== FLOT2 (Flotillin-2) in Bos taurus ==

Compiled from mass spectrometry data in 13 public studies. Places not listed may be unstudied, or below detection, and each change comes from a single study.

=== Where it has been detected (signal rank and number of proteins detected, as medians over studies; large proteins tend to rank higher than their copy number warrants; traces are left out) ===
  embryo	#350 of 1700 (1 study)
  arcuate nucleus	#700 of 4300 (1 study)
  milk somatic cells	#480 of 1500 (1 study)
  4-6 cell embryo	#560 of 1600 (1 study)
  8-12 cell embryo	#590 of 1600 (1 study)
  kidney	#1300 of 5200 (1 study)
  anterior pituitary	#1200 of 3800 (1 study)
  myoblasts	#1400 of 4800 (1 study)
  blastocyst	#930 of 2000 (1 study)
  rumen epithelium	#1700 of 3000 (1 study)
  MDBK cells	#2000 of 3100 (1 study)
  MDBK cells (Bos taurus with Caprine alphaherpesvirus 1)	#2100 of 3100 (1 study)
  testis	#2500 of 4400 (1 study)

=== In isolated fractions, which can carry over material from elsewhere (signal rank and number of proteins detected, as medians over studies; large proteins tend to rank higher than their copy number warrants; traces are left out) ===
  lens cortex, insoluble fraction	#83 of 1200 (1 study)
  heart, mitochondria	#570 of 3500 (1 study)
  rod outer segments, membranes	#780 of 2900 (1 study)

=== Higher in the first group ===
  conventional differentiation medium vs undifferentiated myoblasts in myoblast medium [primary bovine myoblast lines derived from skeletal muscle and expanded in culture]: 3-fold (n=2)

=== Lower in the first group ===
  blastocyst vs 8-12 cell stage [pools of 4 in vivo-developed embryos from Holstein donor cows]: 2.9-fold (n=4)

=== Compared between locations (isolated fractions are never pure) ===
  outer cortex region 1 vs outer cortex region 2 [insoluble fraction of lens cortex fiber cells from bovine lenses]: 3.8-fold lower (n=4)